CTHT_0035890 (Bud site selection protein) in Chaetomium thermophilum

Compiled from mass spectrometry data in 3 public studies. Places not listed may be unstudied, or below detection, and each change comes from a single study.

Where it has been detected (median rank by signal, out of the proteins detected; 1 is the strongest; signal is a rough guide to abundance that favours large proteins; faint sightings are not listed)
- cultured cells [rank 460 of 5000 (1 study)]
- mycelium [rank 700 of 3700 (1 study)]

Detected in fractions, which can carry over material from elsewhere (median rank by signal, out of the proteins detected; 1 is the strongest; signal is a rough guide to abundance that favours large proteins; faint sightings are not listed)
- cultured cells, high-molecular-weight SEC fractions [rank 220 of 3000 (1 study)]